## RPL23 60S ribosomal protein L23 in Canis lupus [F2Z4P3]

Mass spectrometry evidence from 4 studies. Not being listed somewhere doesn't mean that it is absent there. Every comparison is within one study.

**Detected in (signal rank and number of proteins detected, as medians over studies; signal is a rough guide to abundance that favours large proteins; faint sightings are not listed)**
endothelial colony-forming cells — #110 of 7200 (1 study)
MDCK cells — #130 of 740 (1 study)

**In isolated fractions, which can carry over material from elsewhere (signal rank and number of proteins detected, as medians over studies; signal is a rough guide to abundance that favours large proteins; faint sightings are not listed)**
dog uterine stromal cells, extracellular vesicles — #470 of 2200 (1 study)
cecum, mucus — #650 of 2700 (1 study)
ileum, mucus — #740 of 3100 (1 study)
duodenum, mucus — #780 of 3300 (1 study)
distal colon, mucus — #840 of 3600 (1 study)
jejunum, mucus — #960 of 3500 (1 study)